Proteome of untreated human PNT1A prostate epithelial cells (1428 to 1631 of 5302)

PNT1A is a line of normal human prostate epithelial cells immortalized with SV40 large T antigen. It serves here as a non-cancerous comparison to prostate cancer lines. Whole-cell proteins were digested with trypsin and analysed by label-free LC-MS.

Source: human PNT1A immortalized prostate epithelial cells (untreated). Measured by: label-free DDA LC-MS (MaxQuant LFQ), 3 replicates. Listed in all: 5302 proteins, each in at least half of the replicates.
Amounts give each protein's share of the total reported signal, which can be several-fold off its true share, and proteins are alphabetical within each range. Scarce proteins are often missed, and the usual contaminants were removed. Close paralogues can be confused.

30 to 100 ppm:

| Gene | Name |
| --- | --- |
| A0A096LPI6 |  |
| AARS2 | Alanine--tRNA ligase, mitochondrial |
| ABCF3 | ATP-binding cassette sub-family F member 3 |
| ABHD10 | Palmitoyl-protein thioesterase ABHD10, mitochondrial |
| ACAA2 | 3-ketoacyl-CoA thiolase, mitochondrial |
| ACBD3 | Golgi resident protein GCP60 |
| ACSL4 | Long-chain-fatty-acid--CoA ligase 4 |
| ADD1 | Alpha-adducin |
| ADNP | Activity-dependent neuroprotector homeobox protein |
| ADPGK | ADP-dependent glucokinase |
| AIP | AH receptor-interacting protein |
| AKR1B10 | Aldo-keto reductase family 1 member B10 |
| ALDOC | Fructose-bisphosphate aldolase C |
| AP2A2 | AP-2 complex subunit alpha-2 |
| ATAD3A | ATPase family AAA domain-containing protein 3A |
| ATP6V1E1 | V-type proton ATPase subunit E 1 |
| ATP6V1H | V-type proton ATPase subunit H |
| BAG1 | BAG family molecular chaperone regulator 1 |
| BCAM | Basal cell adhesion molecule |
| BID | BH3-interacting domain death agonist |
| BTF3 | Transcription factor BTF3 |
| BZW1 | eIF5-mimic protein 2 |
| CARS1 | Cysteine--tRNA ligase, cytoplasmic |
| CCAR1 | Cell division cycle and apoptosis regulator protein 1 |
| CELF1 | CUGBP Elav-like family member 1 |
| CHERP | Calcium homeostasis endoplasmic reticulum protein |
| CHORDC1 | Cysteine and histidine-rich domain-containing protein 1 |
| CISD2 | CDGSH iron-sulfur domain-containing protein 2 |
| CLASP1 | CLIP-associating protein 1 |
| CLPX | ATP-dependent clpX-like chaperone, mitochondrial |
| CMTR1 | Cap-specific mRNA (nucleoside-2'-O-)-methyltransferase 1 |
| COG1 | Conserved oligomeric Golgi complex subunit 1 |
| COX7A2 | Cytochrome c oxidase subunit 7A2, mitochondrial |
| CPSF1 | Cleavage and polyadenylation specificity factor subunit 1 |
| CPSF2 | Cleavage and polyadenylation specificity factor subunit 2 |
| CPSF7 | Cleavage and polyadenylation specificity factor subunit 7 |
| CPT2 | Carnitine O-palmitoyltransferase 2, mitochondrial |
| CRNKL1 | Crooked neck-like protein 1 |
| CSNK2B | Casein kinase II subunit beta |
| CTNNBL1 | Beta-catenin-like protein 1 |
| CYC1 | Cytochrome c1, heme protein, mitochondrial |
| DAP3 | Small ribosomal subunit protein mS29 |
| DDX24 | ATP-dependent RNA helicase DDX24 |
| DNAJB11 | DnaJ homolog subfamily B member 11 |
| DNAJC8 | DnaJ homolog subfamily C member 8 |
| DPM1 | Dolichol-phosphate mannosyltransferase subunit 1 |
| DYNLRB1/DYNLRB2 | Dynein light chain roadblock-type 1 |
| EBNA1BP2 | Probable rRNA-processing protein EBP2 |
| EEF1E1 | Eukaryotic translation elongation factor 1 epsilon-1 |
| EIF1 | Eukaryotic translation initiation factor 1 |
| EIF4E2 | Eukaryotic translation initiation factor 4E type 2 |
| ELAC2 | Zinc phosphodiesterase ELAC protein 2 |
| ELMOD2 | ELMO domain-containing protein 2 |
| ELP1 | Elongator complex protein 1 |
| ERGIC1 | Endoplasmic reticulum-Golgi intermediate compartment protein 1 |
| ERP44 | Endoplasmic reticulum resident protein 44 |
| ESD | S-formylglutathione hydrolase |
| FAH | Fumarylacetoacetase |
| FKBP10 | Peptidyl-prolyl cis-trans isomerase FKBP10 |
| FKBP2 | Peptidyl-prolyl cis-trans isomerase FKBP2 |
| FRYL | Protein furry homolog-like |
| FTL | Ferritin light chain |
| GAA | Lysosomal alpha-glucosidase |
| GBA2 | Non-lysosomal glucosylceramidase |
| GIPC1 | PDZ domain-containing protein GIPC1 |
| GLS | Glutaminase kidney isoform, mitochondrial |
| GMFB | Glia maturation factor beta |
| GPD2 | Glycerol-3-phosphate dehydrogenase, mitochondrial |
| GRB2 | Growth factor receptor-bound protein 2 |
| GSTM3 | Glutathione S-transferase Mu 3 |
| HADH | Hydroxyacyl-coenzyme A dehydrogenase, mitochondrial |
| HIBADH | 3-hydroxyisobutyrate dehydrogenase, mitochondrial |
| HIBCH | 3-hydroxyisobutyryl-CoA hydrolase, mitochondrial |
| HMGA1 | High mobility group protein HMG-I/HMG-Y |
| IK | Protein Red |
| ILK | Scaffold protein ILK |
| INF2 | Inverted formin-2 |
| ITGB4 | Integrin beta-4 |
| JUP | Junction plakoglobin |
| KGD4 | Alpha-ketoglutarate dehydrogenase component 4 |
| KIF11 | Kinesin-like protein KIF11 |
| KLC1 | Kinesin light chain 1 |
| KLC2 | Kinesin light chain 2 |
| KPNA6 | Importin subunit alpha-7 |
| LAMB1 | Laminin subunit beta-1 |
| LAMTOR1 | Ragulator complex protein LAMTOR1 |
| LARP7 | La-related protein 7 |
| LIG1 | DNA ligase 1 |
| LSM6 | U6 snRNA-associated Sm-like protein LSm6 |
| LYAR | Cell growth-regulating nucleolar protein |
| MAP4K4 | Mitogen-activated protein kinase kinase kinase kinase 4 |
| MAVS | Mitochondrial antiviral-signaling protein |
| MBNL1 | Muscleblind-like protein 1 |
| MDC1 | Mediator of DNA damage checkpoint protein 1 |
| MRPL1 | Large ribosomal subunit protein uL1m |
| MRPL11 | Large ribosomal subunit protein uL11m |
| MRPL15 | Large ribosomal subunit protein uL15m |
| MRPS27 | Small ribosomal subunit protein mS27 |
| MTA1 | Metastasis-associated protein MTA1 |
| MTCH1 | Mitochondrial carrier homolog 1 |
| MTCH2 | Mitochondrial carrier homolog 2 |
| MTHFD1L | Monofunctional C1-tetrahydrofolate synthase, mitochondrial |
| MTHFD2 | Bifunctional methylenetetrahydrofolate dehydrogenase/cyclohydrolase, mitochondrial |
| MYDGF | Myeloid-derived growth factor |
| NAA10 | N-alpha-acetyltransferase 10 |
| NCAPH | Condensin complex subunit 2 |
| NCBP1 | Nuclear cap-binding protein subunit 1 |
| NCSTN | Nicastrin |
| NDUFA6 | NADH dehydrogenase [ubiquinone] 1 alpha subcomplex subunit 6 |
| NDUFB10 | NADH dehydrogenase [ubiquinone] 1 beta subcomplex subunit 10 |
| NDUFV1 | NADH dehydrogenase [ubiquinone] flavoprotein 1, mitochondrial |
| NEDD8-MDP1 | Magnesium-dependent phosphatase 1 |
| NELFB | Negative elongation factor B |
| NIT2 | Omega-amidase NIT2 |
| NOP9 | Nucleolar protein 9 |
| NRDC | Nardilysin |
| NSDHL | Sterol-4-alpha-carboxylate 3-dehydrogenase, decarboxylating |
| NUDCD1 | NudC domain-containing protein 1 |
| NUDT5 | ADP-sugar pyrophosphatase |
| NUP107 | Nuclear pore complex protein Nup107 |
| NUP54 | Nucleoporin p54 |
| NUP62 | Nuclear pore glycoprotein p62 |
| NXF1 | Nuclear RNA export factor 1 |
| OAS3 | 2'-5'-oligoadenylate synthase 3 |
| OGA | Protein O-GlcNAcase |
| OSBPL8 | Oxysterol-binding protein-related protein 8 |
| OXCT1 | Succinyl-CoA:3-ketoacid coenzyme A transferase 1, mitochondrial |
| PAPOLA | Poly(A) polymerase alpha |
| PDCD10 | Programmed cell death protein 10 |
| PDXDC1 | Pyridoxal-dependent decarboxylase domain-containing protein 1 |
| PES1 | Pescadillo homolog |
| PHIP | PH-interacting protein |
| PHLDB1 | Pleckstrin homology-like domain family B member 1 |
| POLDIP2 | Polymerase delta-interacting protein 2 |
| PPA2 | Inorganic pyrophosphatase 2, mitochondrial |
| PPIH | Peptidyl-prolyl cis-trans isomerase H |
| PPP1CB | Serine/threonine-protein phosphatase PP1-beta catalytic subunit |
| PPP6C | Serine/threonine-protein phosphatase 6 catalytic subunit |
| PPP6R3 | Serine/threonine-protein phosphatase 6 regulatory subunit 3 |
| PPT1 | Palmitoyl-protein thioesterase 1 |
| PRPF31 | U4/U6 small nuclear ribonucleoprotein Prp31 |
| PRRC1 | Protein PRRC1 |
| PSMB6 | Proteasome subunit beta type-6 |
| PTCD1 | Pentatricopeptide repeat-containing protein 1, mitochondrial |
| PTMS | Parathymosin |
| PTRHD1 | Putative peptidyl-tRNA hydrolase PTRHD1 |
| PUS7 | Pseudouridylate synthase 7 homolog |
| QPRT | Nicotinate-nucleotide pyrophosphorylase [carboxylating] |
| RAB21 | Ras-related protein Rab-21 |
| RAB3GAP1 | Rab3 GTPase-activating protein catalytic subunit |
| RAB3GAP2 | Rab3 GTPase-activating protein non-catalytic subunit |
| RAD21 | Double-strand-break repair protein rad21 homolog |
| RAI14 | Ankycorbin |
| RBL1 | Retinoblastoma-like protein 1 |
| RBM27 | RNA-binding protein 27 |
| RCN2 | Reticulocalbin-2 |
| RFC1 | Replication factor C subunit 1 |
| RNPS1 | RNA-binding protein with serine-rich domain 1 |
| SEC23B | Protein transport protein Sec23B |
| SEL1L | Protein sel-1 homolog 1 |
| SEPTIN10 | Septin-10 |
| SF3B5 | Splicing factor 3B subunit 5 |
| SH3GL1 | Endophilin-A2 |
| SLC16A1 | Monocarboxylate transporter 1 |
| SLC2A1 | Solute carrier family 2, facilitated glucose transporter member 1 |
| SMARCA4 | SWI/SNF-related matrix-associated actin-dependent regulator of chromatin subfamily A member 4 |
| SMARCE1 | SWI/SNF-related matrix-associated actin-dependent regulator of chromatin subfamily E member 1 |
| SNAP23 | Synaptosomal-associated protein 23 |
| SNRPF | Small nuclear ribonucleoprotein F |
| SNX12 | Sorting nexin-12 |
| SNX5 | Sorting nexin-5 |
| SRSF11 | Serine/arginine-rich splicing factor 11 |
| SUPT6H | Transcription elongation factor SPT6 |
| SYNJ2BP | Synaptojanin-2-binding protein |
| TARS2 | Threonine--tRNA ligase, mitochondrial |
| TBCB | Tubulin-folding cofactor B |
| TIMM44 | Mitochondrial import inner membrane translocase subunit TIM44 |
| TJP2 | Tight junction protein 2 |
| TMCO1 | Calcium load-activated calcium channel |
| TMED4 | Transmembrane emp24 domain-containing protein 4 |
| TMSB4X | Thymosin beta-4 |
| TNPO2 | Transportin-2 |
| TP53BP2 | Apoptosis-stimulating of p53 protein 2 |
| TRIO | Triple functional domain protein |
| TSFM | Elongation factor Ts, mitochondrial |
| TTN | Titin |
| TUBB4A | Tubulin beta-4A chain |
| TUBG1/TUBG2 | Tubulin gamma-1 chain |
| TWF2 | Twinfilin-2 |
| UAP1 | UDP-N-acetylhexosamine pyrophosphorylase |
| UBE2L6 | Ubiquitin/ISG15-conjugating enzyme E2 L6 |
| UBXN1 | UBX domain-containing protein 1 |
| UBXN7 | UBX domain-containing protein 7 |
| UCHL3 | Ubiquitin carboxyl-terminal hydrolase isozyme L3 |
| UQCRFS1/UQCRFS1P1 | Cytochrome b-c1 complex subunit Rieske, mitochondrial |
| USP39 | Ubiquitin carboxyl-terminal hydrolase 39 |
| VBP1 | Prefoldin subunit 3 |
| WBP11 | WW domain-binding protein 11 |
| WDR36 | WD repeat-containing protein 36 |
| XPOT | Exportin-T |
| YES1 | Tyrosine-protein kinase Yes |
| YKT6 | Synaptobrevin homolog YKT6 |
| YLPM1 | YLP motif-containing protein 1 |
| ZNF185 | Zinc finger protein 185 |